**luxS S-ribosylhomocysteine lyase, Bacillus subtilis [O34667]**

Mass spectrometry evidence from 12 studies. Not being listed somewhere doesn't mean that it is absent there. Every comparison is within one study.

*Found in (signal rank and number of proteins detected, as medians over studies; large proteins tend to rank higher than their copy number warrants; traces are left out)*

• pellicle biofilm; rank 170 of 2500 (1 study)
• cultured cells; rank 290 of 1600 (8 studies, middle half 240 to 360)
• spores and germinating cells; rank 390 of 1500 (1 study)
• spores; rank 690 of 1500 (2 studies, 480 to 910)

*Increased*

• 60 min at 54 °C vs before heat shock, wild type — Bacillus subtilis cultures grown in LB medium at 37 °C — 1.9x (n=3)
• 30 min at 54 °C vs before heat shock, ymcA deletion — Bacillus subtilis cultures grown in LB medium at 37 °C — 2.1x (n=3)
• 60 min at 54 °C vs before heat shock, ymcA deletion — Bacillus subtilis cultures grown in LB medium at 37 °C — 2.2x (n=3)
• 20 h vs 8 h of biofilm growth — pellicle biofilm of Bacillus subtilis NCIB 3610 — 2.1x (n=3)
• 32 h vs 8 h of biofilm growth — pellicle biofilm of Bacillus subtilis NCIB 3610 — 2.2x (n=3)